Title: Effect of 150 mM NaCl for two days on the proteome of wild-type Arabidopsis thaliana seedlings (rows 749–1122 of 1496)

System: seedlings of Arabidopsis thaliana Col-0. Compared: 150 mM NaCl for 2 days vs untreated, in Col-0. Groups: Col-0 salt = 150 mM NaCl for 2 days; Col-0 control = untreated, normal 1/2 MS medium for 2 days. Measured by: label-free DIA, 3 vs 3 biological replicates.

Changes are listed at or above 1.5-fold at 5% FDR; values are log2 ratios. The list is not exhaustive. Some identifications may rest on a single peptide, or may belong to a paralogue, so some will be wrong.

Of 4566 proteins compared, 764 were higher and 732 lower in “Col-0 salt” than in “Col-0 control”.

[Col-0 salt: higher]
SUS1, Sucrose synthase 1 — +1.2, 3/3 agree
DHAR1, Glutathione S-transferase DHAR1, mitochondrial — +1.2, 3/3 agree
At5g20400, (thale cress) hypothetical protein — +1.2, 3/3 agree
GSTU25, Glutathione S-transferase U25 — +1.2, 3/3 agree
MLP43, MLP-like protein 43 — +1.2, 3/3 agree
CXE12, Probable carboxylesterase 12 — +1.2, 3/3 agree
IDH1, Isocitrate dehydrogenase [NAD] regulatory subunit 1, mitochondrial — +1.2, 3/3 agree
CPRD49, GDSL esterase/lipase CPRD49 — +1.2, 3/3 agree
LSM2, Sm-like protein LSM2 — +1.2, 3/3 agree
AT3G44100.1 — +1.2, 3/3 agree
AT5G08450.1 — +1.2, 3/3 agree
At1g16700, NADH dehydrogenase [ubiquinone] iron-sulfur protein 8-B, mitochondrial — +1.2, 3/3 agree
GRXS15, Monothiol glutaredoxin-S15, mitochondrial — +1.2, 3/3 agree
VAMP721, Vesicle-associated membrane protein 721 — +1.2, 3/3 agree
At4g20830, Berberine bridge enzyme-like 19 — +1.2, 3/3 agree
AK1, Aspartokinase 1, chloroplastic — +1.2, 3/3 agree
At3g24180, Non-lysosomal glucosylceramidase — +1.2, 3/3 agree
At3g24170, Glutathione reductase, cytosolic — +1.2, 3/3 agree
4CL2, 4-coumarate--CoA ligase 2 — +1.1, 3/3 agree
OASC, Cysteine synthase, mitochondrial — +1.1, 3/3 agree
ALEU, Thiol protease aleurain — +1.1, 3/3 agree
PME3, Pectinesterase/pectinesterase inhibitor 3 — +1.1, 3/3 agree
AT5G06260.1 — +1.1, 3/3 agree
SSL8, Protein STRICTOSIDINE SYNTHASE-LIKE 8 — +1.1, 3/3 agree
F3H, Naringenin,2-oxoglutarate 3-dioxygenase — +1.1, 3/3 agree
At1g74010, strictosidine synthase — +1.1, 3/3 agree
At5g55530, (thale cress) hypothetical protein — +1.1, 3/3 agree
GB210, Nuclear pore complex protein GP210 — +1.1, 3/3 agree
NRT3.1, High-affinity nitrate transporter 3.1 — +1.1, 3/3 agree
At1g35190, Fe2OG dioxygenase domain-containing protein — +1.1, 3/3 agree
AT1G60850.1 — +1.1, 3/3 agree
At3g14220, GDSL esterase/lipase At3g14220 — +1.1, 3/3 agree
At3g29075, Glycine-rich protein — +1.1, 3/3 agree
At1g76010, Uncharacterized protein At1g76010 — +1.1, 3/3 agree
HIPL1, HIPL1 protein — +1.1, 2/2 agree
CRK17, Cysteine-rich receptor-like protein kinase 17 — +1.1, 3/3 agree
AHK3, Histidine kinase 3 — +1.1, 3/3 agree
PRXIIB, Peroxiredoxin-2B — +1.1, 3/3 agree
AT2G27030.1 — +1.1, 3/3 agree
DEX1, Protein DEFECTIVE IN EXINE FORMATION 1 — +1.1, 3/3 agree
PDIL1-2, Protein disulfide isomerase-like 1-2 — +1.1, 3/3 agree
At4g23895, AT4G23895 protein — +1.1, 3/3 agree
At4g16180, Uncharacterized protein — +1.1, 3/3 agree
UGP2, UTP--glucose-1-phosphate uridylyltransferase 2 — +1.1, 3/3 agree
GSTF2, Glutathione S-transferase F2 — +1.1, 3/3 agree
ATTI3, Defensin-like protein 194 — +1.1, 3/3 agree
At4g37090, Uncharacterized protein — +1.1, 3/3 agree
AT5G38530.1 — +1.1, 3/3 agree
VHA-a2, V-type proton ATPase subunit a2 — +1.1, 3/3 agree
ALAAT1, Alanine aminotransferase 1, mitochondrial — +1.1, 3/3 agree
HPD, 4-hydroxyphenylpyruvate dioxygenase — +1.1, 3/3 agree
TIM50, Mitochondrial import inner membrane translocase subunit TIM50 — +1.1, 3/3 agree
At3g62530, Uncharacterized protein At3g62530 — +1.1, 3/3 agree
GRXC2, Glutaredoxin-C2 — +1.1, 3/3 agree
ERD3, Probable methyltransferase PMT21 — +1.1, 3/3 agree
At5g22020, At5g22020 — +1.1, 3/3 agree
NIFS1, Cysteine desulfurase, mitochondrial — +1.1, 3/3 agree
VHA-H, V-type proton ATPase subunit H — +1.1, 3/3 agree
TIF4A-3, Eukaryotic initiation factor 4A-3 — +1.1, 3/3 agree
ELF5A-3, Eukaryotic translation initiation factor 5A-3 — +1.1, 3/3 agree
At1g72340, Translation initiation factor eIF2B subunit alpha — +1.1, 3/3 agree
At5g02940, Putative ion channel POLLUX-like 1 — +1.1, 3/3 agree
At2g31060, Putative GTP-binding protein — +1.1, 3/3 agree
At3g15710, signal peptidase I — +1.1, 3/3 agree
At3g15980, Coatomer subunit beta'-3 — +1.1, 3/3 agree
PCK1, Phosphoenolpyruvate carboxykinase (ATP) 1 — +1.1, 3/3 agree
MES1, Methylesterase 1 — +1.1, 3/3 agree
MEE23, Monolignol oxidoreductase AtBBE-like 15 — +1.1, 3/3 agree
P58IPK, DnaJ protein P58IPK homolog — +1.1, 3/3 agree
CDI, Protein CDI — +1.1, 3/3 agree
At2g30530, (thale cress) hypothetical protein — +1.1, 3/3 agree
PRF2, Profilin-2 — +1.1, 3/3 agree
GH3.15, Indole-3-acetic acid-amido synthetase GH3.15 — +1.1, 3/3 agree
At5g01010, Uncharacterized protein At5g01010 — +1.1, 3/3 agree
At1g05350, Ubiquitin-like modifier-activating enzyme 5 — +1.1, 3/3 agree
COR47, Dehydrin COR47 — +1.0, 3/3 agree
PER71, Peroxidase 71 — +1.0, 3/3 agree
RPN2A, 26S proteasome non-ATPase regulatory subunit 1 homolog A — +1.0, 3/3 agree
AIG2B, Protein AIG2 B — +1.0, 3/3 agree
EARLI1, Lipid transfer protein EARLI 1 — +1.0, 3/3 agree
APT3, Adenine phosphoribosyltransferase 3 — +1.0, 3/3 agree
VHA-d2, V-type proton ATPase subunit d2 — +1.0, 3/3 agree
ALPHA-ADR, AP-2 complex subunit alpha-1 — +1.0, 3/3 agree
At3g47590, Alpha/beta-Hydrolases superfamily protein — +1.0, 3/3 agree
AMC4, Metacaspase-4 — +1.0, 3/3 agree
AT1G34220.2 — +1.0, 3/3 agree
CATHB2, Cathepsin B-like protease 2 — +1.0, 3/3 agree
PAT1, Anthranilate phosphoribosyltransferase, chloroplastic — +1.0, 3/3 agree
AT4G17010.1 — +1.0, 3/3 agree
SPP2, Probable sucrose-phosphatase 2 — +1.0, 3/3 agree
BDX, Protein BIIDXI — +1.0, 3/3 agree
FTSH10, ATP-dependent zinc metalloprotease FTSH 10, mitochondrial — +1.0, 3/3 agree
PMM, Phosphomannomutase — +1.0, 3/3 agree
At2g38610, KH domain-containing protein At2g38610 — +1.0, 3/3 agree
VEP1, 3-oxo-Delta(4,5)-steroid 5-beta-reductase — +1.0, 3/3 agree
RPS10B, Small ribosomal subunit protein eS10y — +1.0, 3/3 agree
MNS3, Mannosyl-oligosaccharide 1,2-alpha-mannosidase MNS3 — +1.0, 3/3 agree
At3g22850, (thale cress) hypothetical protein — +1.0, 3/3 agree
SEC23E, Protein transport protein SEC23 E — +1.0, 3/3 agree
At1g65820, Glutathione S-transferase 3, mitochondrial — +1.0, 3/3 agree
EIF4G, Eukaryotic translation initiation factor 4G — +1.0, 3/3 agree
At1g63010, SPX domain-containing membrane protein At1g63010 — +1.0, 3/3 agree
CWINV1, Beta-fructofuranosidase, insoluble isoenzyme CWINV1 — +1.0, 3/3 agree
SGT1A, Protein SGT1 homolog A — +1.0, 3/3 agree
At5g38020, At5g38020 — +1.0, 3/3 agree
CK1, Probable choline kinase 1 — +1.0, 3/3 agree
RPP1C, Large ribosomal subunit protein P1y — +1.0, 3/3 agree
VTE4, Tocopherol O-methyltransferase, chloroplastic — +1.0, 3/3 agree
RPS23A, Small ribosomal subunit protein uS12z — +1.0, 3/3 agree
NUDT1, Nudix hydrolase 1 — +1.0, 3/3 agree
NHL3, NDR1/HIN1-like protein 3 — +1.0, 3/3 agree
At4g09750, NAD(P)-binding Rossmann-fold superfamily protein — +1.0, 3/3 agree
SDF2, Stromal cell-derived factor 2-like protein — +1.0, 3/3 agree
RD21A, Cysteine proteinase RD21A — +1.0, 3/3 agree
PBE1, Proteasome subunit beta type-5-A — +1.0, 3/3 agree
AT5G16660.1 — +1.0, 3/3 agree
At3g60450, Phosphoglycerate mutase family protein — +1.0, 3/3 agree
ACBP1, Acyl-CoA-binding domain-containing protein 1 — +1.0, 3/3 agree
PGDH1, D-3-phosphoglycerate dehydrogenase 1, chloroplastic — +1.0, 3/3 agree
At3g58600, Adaptin ear-binding coat-associated protein 1 NECAP-1 — +1.0, 3/3 agree
BETAC-AD, Beta-adaptin-like protein C — +1.0, 3/3 agree
At2g40280, Probable methyltransferase PMT23 — +1.0, 3/3 agree
LEA14, Probable desiccation-related protein LEA14 — +1.0, 3/3 agree
PAP2, Probable plastid-lipid-associated protein 2, chloroplastic — +1.0, 3/3 agree
DJ1B, Protein DJ-1 homolog B — +0.9, 3/3 agree
ASP2, Aspartate aminotransferase, cytoplasmic isozyme 1 — +0.9, 3/3 agree
SAL3, Probable 3'(2'),5'-bisphosphate nucleotidase 3 — +0.9, 3/3 agree
At1g04430, Probable methyltransferase PMT8 — +0.9, 3/3 agree
At1g18070, T10F20.8 protein — +0.9, 3/3 agree
RH30, DEAD-box ATP-dependent RNA helicase 30 — +0.9, 3/3 agree
GPX6, Probable phospholipid hydroperoxide glutathione peroxidase 6, mitochondrial — +0.9, 3/3 agree
AHB1, Anaerobic nitrite reductase AHB1 — +0.9, 3/3 agree
CYP20-1, Peptidyl-prolyl cis-trans isomerase CYP20-1 — +0.9, 3/3 agree
ASPG1, Protein ASPARTIC PROTEASE IN GUARD CELL 1 — +0.9, 3/3 agree
DJ1E, DJ-1 protein homolog E — +0.9, 3/3 agree
ISA3, Isoamylase 3, chloroplastic — +0.9, 3/3 agree
RPN7, 26S proteasome non-ATPase regulatory subunit 6 homolog — +0.9, 3/3 agree
At1g47710, Serpin-ZX — +0.9, 3/3 agree
At1g30730, Berberine bridge enzyme-like 11 — +0.9, 3/3 agree
BGLU16, Beta-glucosidase 16 — +0.9, 3/3 agree
MSBP2, Membrane steroid-binding protein 2 — +0.9, 3/3 agree
MIRO2, Mitochondrial Rho GTPase 2 — +0.9, 3/3 agree
ATR2, NADPH--cytochrome P450 reductase 2 — +0.9, 3/3 agree
RPS10A, Small ribosomal subunit protein eS10z — +0.9, 3/3 agree
PAL1, Phenylalanine ammonia-lyase 1 — +0.9, 3/3 agree
AT5G43400.1 — +0.9, 3/3 agree
At1g70730, Probable phosphoglucomutase, cytoplasmic 2 — +0.9, 3/3 agree
AGM1, Arabinogalactan O-methyltransferase 1 — +0.9, 3/3 agree
AIM1, Peroxisomal fatty acid beta-oxidation multifunctional protein AIM1 — +0.9, 3/3 agree
At2g47970, NPL4-like protein 2 — +0.9, 3/3 agree
PAF2, Proteasome subunit alpha type-1-B — +0.9, 3/3 agree
At4g36195, Prolyl carboxypeptidase like protein — +0.9, 3/3 agree
At5g19300, At5g19300 — +0.9, 3/3 agree
At2g37400, Uncharacterized protein — +0.9, 3/3 agree
GSTZ1, Glutathione S-transferase Z1 — +0.9, 3/3 agree
At1g07750, AT1G07750 protein — +0.9, 3/3 agree
APP1, Aminopeptidase P1 — +0.9, 3/3 agree
GLX1, Lactoylglutathione lyase GLX1 — +0.9, 3/3 agree
VPS26B, Vacuolar protein sorting-associated protein 26B — +0.9, 3/3 agree
PKP3, Plastidial pyruvate kinase 3, chloroplastic — +0.9, 3/3 agree
At3g26450, Major latex protein, putative — +0.9, 3/3 agree
At5g63680, Pyruvate kinase — +0.9, 3/3 agree
At5g07830, Heparanase-like protein 1 — +0.9, 3/3 agree
PMK, Phosphomevalonate kinase, peroxisomal — +0.9, 3/3 agree
SEC13A, Protein transport protein SEC13 homolog A — +0.9, 3/3 agree
ERD7, Protein EARLY-RESPONSIVE TO DEHYDRATION 7, chloroplastic — +0.9, 3/3 agree
PGM1, 2,3-bisphosphoglycerate-independent phosphoglycerate mutase 1 — +0.9, 3/3 agree
At1g05720, Selenoprotein F — +0.9, 3/3 agree
At2g44310, (thale cress) hypothetical protein — +0.9, 3/3 agree
At1g71840, Transducin family protein / WD-40 repeat family protein — +0.9, 3/3 agree
At5g16040, At5g16040 — +0.9, 3/3 agree
GSTT1, Glutathione S-transferase T1 — +0.9, 3/3 agree
MSD1, Superoxide dismutase [Mn] 1, mitochondrial — +0.9, 3/3 agree
RABA5A, Ras-related protein RABA5a — +0.9, 3/3 agree
GAPCP1, Glyceraldehyde-3-phosphate dehydrogenase GAPCP1, chloroplastic — +0.9, 3/3 agree
KINUA, Kinesin-like protein KIN-UA — +0.9, 3/3 agree
At5g66090, Cell wall integrity/stress response component — +0.9, 3/3 agree
PRP39-1, Pre-mRNA-processing factor 39-1 — +0.9, 3/3 agree
HSP70-10, Heat shock 70 kDa protein 10, mitochondrial — +0.9, 3/3 agree
IPK2b, Inositol polyphosphate multikinase beta — +0.9, 3/3 agree
At5g17000, 2-alkenal reductase [NAD(P)(+)] — +0.9, 3/3 agree
AT5G60160.1 — +0.9, 3/3 agree
CSY2, Citrate synthase 2, peroxisomal — +0.9, 3/3 agree
At2g03510, Expressed protein — +0.9, 3/3 agree
PAL2, Phenylalanine ammonia-lyase 2 — +0.9, 3/3 agree
LSM3A, Sm-like protein LSM3A — +0.9, 3/3 agree
CYP19-1, Peptidyl-prolyl cis-trans isomerase CYP19-1 — +0.9, 3/3 agree

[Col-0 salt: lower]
At1g52510, (thale cress) hypothetical protein — -1.2, 3/3 agree
RPL35AC, Large ribosomal subunit protein eL33y — -1.2, 3/3 agree
AT4G10060.1 — -1.2, 3/3 agree
JMJ30, Lysine-specific demethylase JMJ30 — -1.2, 3/3 agree
RPS7, Small ribosomal subunit protein uS7m — -1.2, 3/3 agree
Y3IP1, Ycf3-interacting protein 1, chloroplastic — -1.2, 2/2 agree
BRN1, RNA-binding protein BRN1 — -1.2, 3/3 agree
STN8, Serine/threonine-protein kinase STN8, chloroplastic — -1.2, 3/3 agree
ISPG, 4-hydroxy-3-methylbut-2-en-1-yl diphosphate synthase (ferredoxin), chloroplastic — -1.2, 3/3 agree
CLC-A, Chloride channel protein CLC-a — -1.2, 3/3 agree
PSAF, Photosystem I reaction center subunit III, chloroplastic — -1.2, 3/3 agree
At5g14260, Uncharacterized protein At5g14260 — -1.2, 3/3 agree
PSBQ1, Oxygen-evolving enhancer protein 3-1, chloroplastic — -1.2, 3/3 agree
PAB, Protein IN CHLOROPLAST ATPASE BIOGENESIS, chloroplastic — -1.2, 3/3 agree
PSAH2, Photosystem I reaction center subunit VI-2, chloroplastic — -1.2, 3/3 agree
P67, Pentatricopeptide repeat-containing protein At4g16390, chloroplastic — -1.2, 3/3 agree
PATL1, Patellin-1 — -1.2, 3/3 agree
At3g61870, Plant/protein — -1.2, 3/3 agree
At3g07010, Probable pectate lyase 8 — -1.2, 3/3 agree
At1g57770, FAD/NAD(P)-binding oxidoreductase family protein — -1.1, 3/3 agree
OPR1, 12-oxophytodienoate reductase 1 — -1.1, 3/3 agree
RPL4A, Large ribosomal subunit protein uL4z — -1.1, 3/3 agree
rps3, Small ribosomal subunit protein uS3c — -1.1, 3/3 agree
atpB, ATP synthase subunit beta, chloroplastic — -1.1, 3/3 agree
FTSH5, ATP-dependent zinc metalloprotease FTSH 5, chloroplastic — -1.1, 3/3 agree
RPS24A, Small ribosomal subunit protein eS24z — -1.1, 3/3 agree
HPR, Glycerate dehydrogenase HPR, peroxisomal — -1.1, 3/3 agree
At5g08650, Translation factor GUF1 homolog, chloroplastic — -1.1, 3/3 agree
STR4, Rhodanese-like domain-containing protein 4, chloroplastic — -1.1, 3/3 agree
At2g24580, Probable sarcosine oxidase — -1.1, 3/3 agree
APF2, Aspartyl protease family protein 2 — -1.1, 3/3 agree
STN7, Serine/threonine-protein kinase STN7, chloroplastic — -1.1, 3/3 agree
PMDH2, Malate dehydrogenase 2, peroxisomal — -1.1, 3/3 agree
At4g22690, Putative cytochrome P450 protein — -1.1, 3/3 agree
CSP41B, Chloroplast stem-loop binding protein of 41 kDa b, chloroplastic — -1.1, 3/3 agree
At2g21960, Expressed protein — -1.1, 3/3 agree
EMB2761, Threonine--tRNA ligase, chloroplastic/mitochondrial 2 — -1.1, 3/3 agree
PLGG1, Plastidal glycolate/glycerate translocator 1, chloroplastic — -1.1, 3/3 agree
DHAPRD, Glycerol-3-phosphate dehydrogenase [NAD(+)] 1, chloroplastic — -1.1, 3/3 agree
At1g17220, Translation initiation factor IF-2, chloroplastic — -1.1, 3/3 agree
TGG4, Myrosinase 4 — -1.1, 3/3 agree
RPL6, Large ribosomal subunit protein uL6c — -1.1, 3/3 agree
At1g49740, (thale cress) hypothetical protein — -1.1, 2/2 agree
At1g72640, At1g72640 — -1.1, 3/3 agree
NMT3, Phosphoethanolamine N-methyltransferase 3 — -1.1, 3/3 agree
MCM3, DNA replication licensing factor MCM3 — -1.1, 3/3 agree
PETs, Polyprotein of EF-Ts, chloroplastic — -1.1, 3/3 agree
PGL2, Probable 6-phosphogluconolactonase 2 — -1.1, 3/3 agree
AT1G15820.1 — -1.1, 3/3 agree
NAP1;1, Nucleosome assembly protein 1;1 — -1.1, 3/3 agree
RPS13A, Small ribosomal subunit protein uS15z — -1.1, 3/3 agree
SIRB, Sirohydrochlorin ferrochelatase, chloroplastic — -1.1, 3/3 agree
FTSH1, ATP-dependent zinc metalloprotease FTSH 1, chloroplastic — -1.1, 3/3 agree
At1g29670, GDSL esterase/lipase At1g29670 — -1.1, 3/3 agree
At3g15680, At3g15680 — -1.1, 3/3 agree
CP29A, 29 kDa ribonucleoprotein, chloroplastic — -1.1, 3/3 agree
At1g08160, Uncharacterized protein At1g08160 — -1.1, 3/3 agree
DAPB3, Dihydrodipicolinate reductase-like protein CRR1, chloroplastic — -1.1, 3/3 agree
ndhU, NAD(P)H-quinone oxidoreductase subunit U, chloroplastic — -1.1, 3/3 agree
NIFU3, NifU-like protein 3, chloroplastic — -1.1, 2/2 agree
At5g16400, Thioredoxin F2, chloroplastic — -1.1, 3/3 agree
RPL21, Large ribosomal subunit protein bL21c — -1.1, 3/3 agree
HCF173, Protein HIGH CHLOROPHYLL FLUORESCENCE PHENOTYPE 173, chloroplastic — -1.1, 3/3 agree
At2g18770, Signal recognition particle receptor subunit beta — -1.1, 3/3 agree
At5g01750, Protein LURP-one-related 15 — -1.1, 3/3 agree
PDX11, Pyridoxal 5'-phosphate synthase subunit PDX1.1 — -1.1, 3/3 agree
GAPA1, Glyceraldehyde-3-phosphate dehydrogenase GAPA1, chloroplastic — -1.1, 3/3 agree
GER3, Germin-like protein subfamily 3 member 3 — -1.1, 3/3 agree
RECA, DNA repair protein recA homolog 1, chloroplastic — -1.1, 2/2 agree
NCA1, Protein NCA1 — -1.1, 3/3 agree
At2g39670, Radical SAM superfamily protein — -1.1, 3/3 agree
REC2, Protein REDUCED CHLOROPLAST COVERAGE 2 — -1.1, 3/3 agree
STR4A, Rhodanese-like domain-containing protein 4A, chloroplastic — -1.1, 3/3 agree
RPL10AA, Large ribosomal subunit protein uL1z — -1.1, 3/3 agree
RPI4, Probable ribose-5-phosphate isomerase 4, chloroplastic — -1.1, 2/2 agree
At1g53430, Probable LRR receptor-like serine/threonine-protein kinase At1g53430 — -1.1, 3/3 agree
TUBB7, Tubulin beta-7 chain — -1.1, 3/3 agree
ATS1, Glycerol-3-phosphate acyltransferase, chloroplastic — -1.1, 3/3 agree
RAF1.2, Rubisco accumulation factor 1.2, chloroplastic — -1.1, 3/3 agree
At1g01080, RNA-binding (RRM/RBD/RNP motifs) family protein — -1.1, 3/3 agree
At2g20920, (thale cress) hypothetical protein — -1.1, 2/2 agree
At4g05400, At4g05400 — -1.1, 3/3 agree
At1g71500, Uncharacterized protein At1g71500 — -1.1, 3/3 agree
psbA, Photosystem II protein D1 — -1.0, 3/3 agree
At3g55800, Sedoheptulose-1,7-bisphosphatase, chloroplastic — -1.0, 3/3 agree
VDE1, Violaxanthin de-epoxidase, chloroplastic — -1.0, 3/3 agree
NIR1, Ferredoxin--nitrite reductase, chloroplastic — -1.0, 3/3 agree
LFNR2, Ferredoxin--NADP reductase, leaf isozyme 2, chloroplastic — -1.0, 3/3 agree
PSY1, Phytoene synthase 1, chloroplastic — -1.0, 3/3 agree
At4g34290, (thale cress) hypothetical protein — -1.0, 3/3 agree
CAS, Calcium sensing receptor, chloroplastic — -1.0, 3/3 agree
OSCA3.1, Hyperosmolality-gated Ca2+ permeable channel 3.1 — -1.0, 3/3 agree
At1g32060, Phosphoribulokinase, chloroplastic — -1.0, 3/3 agree
GAPA2, Glyceraldehyde-3-phosphate dehydrogenase GAPA2, chloroplastic — -1.0, 3/3 agree
PPD6, PsbP domain-containing protein 6, chloroplastic — -1.0, 3/3 agree
CHUP1, Protein CHUP1, chloroplastic — -1.0, 3/3 agree
EGY1, Probable zinc metalloprotease EGY1, chloroplastic — -1.0, 3/3 agree
OVA4, Tryptophan--tRNA ligase, chloroplastic/mitochondrial — -1.0, 3/3 agree
CYFBP, Fructose-1,6-bisphosphatase, cytosolic — -1.0, 3/3 agree
PTI12, PTI1-like tyrosine-protein kinase 2 — -1.0, 3/3 agree
RBCS-3B, Ribulose bisphosphate carboxylase small subunit 3B, chloroplastic — -1.0, 3/3 agree
At1g33590, Leucine-rich repeat (LRR) family protein — -1.0, 3/3 agree
BBD2, Bifunctional nuclease 2 — -1.0, 3/3 agree
RPL18AB, Large ribosomal subunit protein eL20y — -1.0, 3/3 agree
At5g38940, Germin-like protein subfamily 1 member 11 — -1.0, 3/3 agree
CPN60B4, Chaperonin 60 subunit beta 4, chloroplastic — -1.0, 3/3 agree
RPS26C, Small ribosomal subunit protein eS26x — -1.0, 3/3 agree
PNSB2, Photosynthetic NDH subunit of subcomplex B 2, chloroplastic — -1.0, 3/3 agree
WHY1, Single-stranded DNA-binding protein WHY1, chloroplastic — -1.0, 3/3 agree
At5g62340, (thale cress) hypothetical protein — -1.0, 3/3 agree
OVA1, Methionine--tRNA ligase, chloroplastic/mitochondrial — -1.0, 3/3 agree
At2g44640, Expressed protein — -1.0, 3/3 agree
GAUT4, Probable galacturonosyltransferase 4 — -1.0, 3/3 agree
VTE3, 2-methyl-6-phytyl-1,4-hydroquinone methyltransferase, chloroplastic — -1.0, 3/3 agree
LHCB1.3, Chlorophyll a-b binding protein 1, chloroplastic — -1.0, 3/3 agree
At3g21600, Senescence/dehydration-associated protein-like protein — -1.0, 3/3 agree
PER45, Peroxidase 45 — -1.0, 3/3 agree
UPP, Uracil phosphoribosyltransferase, chloroplastic — -1.0, 3/3 agree
GPX1, Phospholipid hydroperoxide glutathione peroxidase 1, chloroplastic — -1.0, 3/3 agree
At1g04820, Tubulin alpha-2/alpha-4 chain — -1.0, 3/3 agree
GRXS14, Monothiol glutaredoxin-S14, chloroplastic — -1.0, 3/3 agree
SIR, Assimilatory sulfite reductase (ferredoxin), chloroplastic — -1.0, 3/3 agree
LSMT-L, [Fructose-bisphosphate aldolase]-lysine N-methyltransferase, chloroplastic — -1.0, 3/3 agree
At4g18970, GDSL esterase/lipase At4g18970 — -1.0, 3/3 agree
RPL13AA, Large ribosomal subunit protein uL13z — -1.0, 3/3 agree
GSA2, Glutamate-1-semialdehyde 2,1-aminomutase 2, chloroplastic — -1.0, 3/3 agree
At3g20680, (thale cress) hypothetical protein — -1.0, 3/3 agree
LON2, Lon protease homolog 2, peroxisomal — -1.0, 3/3 agree
JAR1, Jasmonoyl--L-amino acid synthetase JAR1 — -1.0, 3/3 agree
SKL2, Probable inactive shikimate kinase like 2, chloroplastic — -1.0, 3/3 agree
FER1, Ferritin-1, chloroplastic — -1.0, 3/3 agree
At4g24780, Probable pectate lyase 18 — -1.0, 3/3 agree
BCA2, Beta carbonic anhydrase 2, chloroplastic — -1.0, 3/3 agree
PDF1B, Peptide deformylase 1B, chloroplastic/mitochondrial — -1.0, 3/3 agree
GAPB, Glyceraldehyde-3-phosphate dehydrogenase GAPB, chloroplastic — -1.0, 3/3 agree
XTH9, Xyloglucan endotransglucosylase/hydrolase protein 9 — -1.0, 3/3 agree
RPL12C, Large ribosomal subunit protein bL12cx — -1.0, 3/3 agree
VIP1, Inositol hexakisphosphate and diphosphoinositol-pentakisphosphate kinase VIP1 — -1.0, 3/3 agree
HEMB1, Delta-aminolevulinic acid dehydratase 1, chloroplastic — -1.0, 3/3 agree
GLUTRBP, Glutamyl-tRNA reductase-binding protein, chloroplastic — -0.9, 3/3 agree
ALS, Acetolactate synthase, chloroplastic — -0.9, 3/3 agree
At1g29700, (thale cress) hypothetical protein — -0.9, 3/3 agree
FC2, Ferrochelatase-2, chloroplastic — -0.9, 3/3 agree
CHLP, Geranylgeranyl diphosphate reductase, chloroplastic — -0.9, 3/3 agree
XK1, D-ribulose kinase — -0.9, 3/3 agree
SRK2G, Serine/threonine-protein kinase SRK2G — -0.9, 3/3 agree
TGD4, Protein TRIGALACTOSYLDIACYLGLYCEROL 4, chloroplastic — -0.9, 3/3 agree
RPS31, Small ribosomal subunit protein bTHXc — -0.9, 3/3 agree
RPS26A, Small ribosomal subunit protein eS26y — -0.9, 3/3 agree
SCAMP3, Secretory carrier-associated membrane protein 3 — -0.9, 3/3 agree
LACS9, Long chain acyl-CoA synthetase 9, chloroplastic — -0.9, 3/3 agree
GLO2, Glycolate oxidase 2 — -0.9, 3/3 agree
AT2G34430.1 — -0.9, 3/3 agree
MitHPPK/DHPS, Folate synthesis bifunctional protein, mitochondrial — -0.9, 3/3 agree
PSAK, Photosystem I reaction center subunit psaK, chloroplastic — -0.9, 3/3 agree
OHP2, Light-harvesting complex-like protein OHP2, chloroplastic — -0.9, 3/3 agree
CYP76C1, Cytochrome P450 76C1 — -0.9, 3/3 agree
GDCST, Aminomethyltransferase, mitochondrial — -0.9, 3/3 agree
rpoC1, DNA-directed RNA polymerase subunit beta' — -0.9, 3/3 agree
CRY1, Cryptochrome-1 — -0.9, 2/2 agree
TIC100, Protein TIC 100 — -0.9, 3/3 agree
LHCB5, Chlorophyll a-b binding protein CP26, chloroplastic — -0.9, 3/3 agree
HSP70-7, Heat shock 70 kDa protein 7, chloroplastic — -0.9, 3/3 agree
RPA3A, Replication protein A 14 kDa subunit A — -0.9, 3/3 agree
EMB2369, Leucine--tRNA ligase, chloroplastic/mitochondrial — -0.9, 3/3 agree
UGT74C1, UDP-glycosyltransferase 74C1 — -0.9, 3/3 agree
At1g50450, Saccharopine dehydrogenase NADP binding domain-containing protein — -0.9, 3/3 agree
HEME1, Uroporphyrinogen decarboxylase 1, chloroplastic — -0.9, 3/3 agree
At3g04650, AT3g04650/F7O18_13 — -0.9, 3/3 agree
BT1, Adenine nucleotide transporter BT1, chloroplastic/mitochondrial — -0.9, 3/3 agree
CURT1B, Protein CURVATURE THYLAKOID 1B, chloroplastic — -0.9, 3/3 agree
ZEP, Zeaxanthin epoxidase, chloroplastic — -0.9, 3/3 agree
At5g56590, Glucan endo-1,3-beta-glucosidase 13 — -0.9, 3/3 agree
At1g13690, (thale cress) hypothetical protein — -0.9, 3/3 agree
At4g02530, Thylakoid lumenal 16.5 kDa protein, chloroplastic — -0.9, 3/3 agree
FIP1, GEM-like protein 1 — -0.9, 3/3 agree
SRK2B, Serine/threonine-protein kinase SRK2B — -0.9, 3/3 agree
At5g59210, Myosin heavy chain-like protein — -0.9, 2/2 agree
PGRL1A, PGR5-like protein 1A, chloroplastic — -0.9, 3/3 agree
At3g29185, Uncharacterized protein At3g29185 — -0.9, 3/3 agree
At2g25310, ER membrane protein complex subunit-like protein (DUF2012) — -0.9, 3/3 agree
ABCG12, ABC transporter G family member 12 — -0.9, 3/3 agree
RNJ, Ribonuclease J — -0.9, 3/3 agree
At2g35410, Putative chloroplast RNA binding protein — -0.9, 3/3 agree
THF1, Protein THYLAKOID FORMATION 1, chloroplastic — -0.9, 3/3 agree
FZL, Probable transmembrane GTPase FZO-like, chloroplastic — -0.9, 3/3 agree
TPT, Triose phosphate/phosphate translocator TPT, chloroplastic — -0.9, 3/3 agree